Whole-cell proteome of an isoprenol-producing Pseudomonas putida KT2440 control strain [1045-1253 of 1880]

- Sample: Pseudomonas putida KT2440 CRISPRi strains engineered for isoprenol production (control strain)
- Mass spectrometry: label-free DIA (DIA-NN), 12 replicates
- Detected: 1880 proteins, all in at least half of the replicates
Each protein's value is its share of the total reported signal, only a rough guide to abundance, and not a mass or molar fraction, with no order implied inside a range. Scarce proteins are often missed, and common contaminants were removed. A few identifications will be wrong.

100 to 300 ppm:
gene	description
algQ	Transcriptional regulatory protein AlgQ
fruA	protein-N(pi)-phosphohistidine--D-fructose phosphotransferase
gltL	Glutamate / aspartate ABC transporter-ATP binding subunit
PP_0375	Prolyl oligopeptidase family protein
PP_3148	Glutamine synthetase
PP_4476	Topoisomerase II
PP_5154	Oxidoreductase, FAD-binding
PP_5488	Uncharacterized protein
tesB	Acyl-CoA thioesterase II

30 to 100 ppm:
gene	protein
agmR	Glycerol metabolism activator
alkT	Rubredoxin-NAD(+) reductase
amaB	aldehyde dehydrogenase (NAD(+))
anmK	Anhydro-N-acetylmuramic acid kinase
aotP	Arginine/ornithine transport ATP-binding protein AotP
apaG	Protein ApaG
apaH	Bis(5'-nucleosyl)-tetraphosphatase, symmetrical
aroK	Shikimate kinase
astA-II	Arginine N-succinyltransferase, subunit alpha
betI	HTH-type transcriptional regulator BetI
betT-III	Choline/carnitine/betaine transporter BetTC
bkdB	Dihydrolipoamide acetyltransferase component of pyruvate dehydrogenase complex
cadA-III	Cadmium translocating P-type ATPase
calB	Aldehyde dehydrogenase
cbcX	Choline / betaine / carnitine ABC transporter-substrate binding protein
colR	DNA-binding response regulator
copB-II	Copper resistance protein B
cpoB	Cell division coordinator CpoB
crp	DNA-binding transcriptional dual regulator
cspA-I	Major cold shock protein
cyaY	Iron-sulfur cluster assembly protein CyaY
cysA	Sulfate/thiosulfate import ATP-binding protein CysA
cysQ	3'(2'),5'-bisphosphate nucleotidase CysQ
dapF	Diaminopimelate epimerase
dnaEA	DNA polymerase III subunit alpha
dnaX	DNA polymerase III subunit gamma/tau
dut	Deoxyuridine 5'-triphosphate nucleotidohydrolase
dxr	1-deoxy-D-xylulose 5-phosphate reductoisomerase
fdoH	Formate dehydrogenase iron-sulfur subunit
flgG	Flagellar basal-body rod protein FlgG
gcvT	Aminomethyltransferase
gltK	Glutamate / aspartate ABC transporter-permease subunit
gmhA	Phosphoheptose isomerase
gmk	Guanylate kinase
gpx	Glutathione peroxidase
hisF	Imidazole glycerol phosphate synthase subunit HisF
hprA	Glycerate dehydrogenase
hsdR	Type I restriction enzyme EcoAI R protein
hsdS	Type I restriction-modification system, S subunit
hupA	DNA-binding protein HU-alpha
hutC	Histidine utilization repressor
iscX	Donor of Fe2+ and regulator of cysteine desulfurase activity
kgtP	Alpha-ketoglutarate permease
lpxB	Lipid-A-disaccharide synthase
mcpA	Methyl-accepting chemotaxis protein McpA
metW	Methionine biosynthesis protein MetW
miaA	tRNA dimethylallyltransferase
mltB	Membrane-bound lytic murein transglycosylase B
moeA	Molybdopterin molybdenumtransferase
moeB	Molybdopterin-synthase adenylyltransferase
mqo3	Probable malate:quinone oxidoreductase 3
mrcB	Penicillin-binding protein 1B
msbA	ATP-dependent lipid A-core flippase
mscL	Large-conductance mechanosensitive channel
msrC	Free methionine-(R)-sulfoxide reductase
murG	UDP-N-acetylglucosamine--N-acetylmuramyl-(pentapeptide) pyrophosphoryl-undecaprenol N-acetylglucosamine transferase
mutM	Formamidopyrimidine-DNA glycosylase
nadK	NAD kinase
nuoE	NADH-quinone oxidoreductase subunit E
nuoL	NADH:ubiquinone oxidoreductase, membrane subunit L
orn	Oligoribonuclease
pdxB	Erythronate-4-phosphate dehydrogenase
petB	Cytochrome b
pilH	Protein PilH
pncC	Nicotinamide-nucleotide amidohydrolase PncC
PP_0052	Beta-lactamase domain protein, putative hydrolase
PP_0111	Electron transport protein SCO1/SenC
PP_0139	Lipoprotein
PP_0165	GGDEF domain protein
PP_0182	Uncharacterized protein
PP_0215	Response regulator
PP_0500	dTDP-4-dehydrorhamnose reductase
PP_0615	Branched-chain amino acid ABC transporter, ATP-binding protein
PP_0759	Peptidase M48 domain-containing protein
PP_0765	Adhesin
PP_0797	DUF2383 domain-containing protein
PP_0886	DUF541 domain-containing protein
PP_0891	Lipid/polyisoprenoid-binding YceI-like domain-containing protein
PP_0914	GGDEF domain protein
PP_0939	Carbon-nitrogen hydrolase family protein
PP_0971	SnoaL-like domain-containing protein
PP_0982	Lipopolysaccharide export system permease protein LptF
PP_1057	Transcriptional regulator, PadR family
PP_1184	Dienelactone hydrolase family protein
PP_1191	Dual-specificity RNA pseudouridine synthase RluF
PP_1207	HIT domain-containing protein
PP_1209	Cold-shock protein
PP_1235	thioredoxin-dependent peroxiredoxin
PP_1236	Glycine cleavage system transcriptional repressor
PP_1246	Uncharacterized protein
PP_1262	LysR family transcriptional regulator
PP_1272	Multidrug efflux MFS membrane fusion protein
PP_1348	8-oxo-dGTP diphosphatase
PP_1353	Small-conductance mechanosensitive channel
PP_1358	Heme iron utilization protein
PP_1499	Flavohemoglobin expression-modulating QEGLA motif protein
PP_1658	Nucleoprotein/polynucleotide-associated enzyme
PP_1666	DUF2066 domain-containing protein
PP_1792	Glycosyl transferase, group 2 family protein
PP_1795	Uncharacterized protein
PP_1901	UPF0434 protein PP_1901
PP_1980	Acyl-CoA thioesterase
PP_2002	Enzyme
PP_2006	TULIP family P47-like protein
PP_2052	Bifunctional enzyme: sugar-phosphatase/mannitol-1-phosphate 5-dehydrogenase
PP_2161	Chromosome partitioning protein ParA
PP_2165	Response regulator
PP_2187	Universal stress protein family
PP_2220	C4-type zinc finger protein, DksA/TraR family
PP_2223	Uncharacterized protein
PP_2305	PNPLA domain-containing protein
PP_2307	CHAD domain-containing protein
PP_2309	Terminase
PP_2355	Response regulator receiver protein
PP_2356	histidine kinase
PP_2550	Probable transcriptional regulatory protein PP_2550
PP_2662	Porin domain-containing protein
PP_2668	ABC efflux transporter, ATP-binding protein
PP_2792	DUF6285 domain-containing protein
PP_3106	Gp5/Type VI secretion system Vgr protein OB-fold domain-containing protein
PP_3108	Rhs-related protein
PP_3135	Glycosyl transferase
PP_3140	Glycosyl transferase, group 2 family protein
PP_3155	Outer membrane ferric siderophore receptor
PP_3186	Aminopyrimidine aminohydrolase
PP_3288	Universal stress protein family
PP_3406	Acetyltransferase, GNAT family
PP_3415	Transcriptional regulator, LacI family
PP_3491	3-hydroxyisobutyryl-CoA hydrolase
PP_3547	NAD(P)-binding oxidoreductase with NAD(P)-binding Rossmann-fold domain
PP_3557	Methyl-accepting chemotaxis transducer
PP_3603	Transcriptional regulator, GntR family
PP_3707	DUF6602 domain-containing protein
PP_3758	histidine kinase
PP_3775	Sarcosine oxidase
PP_3806	Hydrolase, isochorismatase family
PP_3825	DUF1883 domain-containing protein
PP_3909	Uncharacterized protein
PP_3988	ATP-binding protein
PP_4259	Iron-sulfur cluster-binding protein
PP_4319	Lipoprotein
PP_4554	Activator of Hsp90 ATPase homologue 1-like C-terminal domain-containing protein
PP_4562	Uncharacterized protein
PP_4628	Flavodoxin-like domain-containing protein
PP_4689	Heme/hemin ABC transporter, periplasmic heme/hemin-binding protein
PP_4692	Aminotransferase
PP_4720	RNA binding protein
PP_4817	MaoC domain protein
PP_4856	Bacterioferritin
PP_4943	Glycosyl transferase
PP_4949	Peptidase, TldD/PmbA family
PP_4971	Membrane-bound lytic murein transglycosylase A
PP_5039	DUF924 domain-containing protein
PP_5090	Cell division protein
PP_5099	DUF4426 domain-containing protein
PP_5279	(S)-ureidoglycine aminohydrolase cupin domain-containing protein
PP_5329	Phosphate-binding protein
PP_5392	Beta-propeller fold lactonase family protein
PP_5469	SAM-dependent methyltransferase
PP_5489	Uncharacterized protein
PP_5550	DUF4325 domain-containing protein
PP_5576	Uncharacterized protein
PP_5641	Uncharacterized protein
PP_5643	Uncharacterized protein
pqqE	PqqA peptide cyclase
prfA	Peptide chain release factor 1
prmA	Ribosomal protein L11 methyltransferase
prmC	Release factor glutamine methyltransferase
queA	S-adenosylmethionine:tRNA ribosyltransferase-isomerase
ribF	Riboflavin biosynthesis protein
rimM	Ribosome maturation factor RimM
rimO	Ribosomal protein uS12 methylthiotransferase RimO
rlmE	Ribosomal RNA large subunit methyltransferase E
rlmJ	Ribosomal RNA large subunit methyltransferase J
rluC	Pseudouridine synthase
rnc	Ribonuclease 3
rnd	Ribonuclease D
rnt	Ribonuclease T
rsmC	Ribosomal RNA small subunit methyltransferase C
sad-II	NAD+-dependent succinate semialdehyde dehydrogenase
sbp-II	Sulfate ABC transporter
sdhE	FAD assembly factor SdhE
secF	Protein-export membrane protein SecF
smpB	SsrA-binding protein
thiE	Thiamine-phosphate synthase
tolR	Tol-Pal system protein TolR
trkA	Trk system potassium uptake protein TrkA
trmB	tRNA (guanine-N(7)-)-methyltransferase
trmJ	tRNA (cytidine/uridine-2'-O-)-methyltransferase TrmJ
trxC	Thioredoxin 2
tsaD	tRNA N6-adenosine threonylcarbamoyltransferase
ubiG	Ubiquinone biosynthesis O-methyltransferase
waaF	lipopolysaccharide heptosyltransferase II
waaP	Lipopolysaccharide core heptose(I) kinase
ycgM	Isomerase/hydrolase
yciO	Maturation enzyme
yejA	Microcin C transporter-periplasmic binding protein
yfhM	Alpha-2-macroglobulin
ypfJ	Zinc metalloprotease
yrpB	Propionate 3-nitronate monooxygenase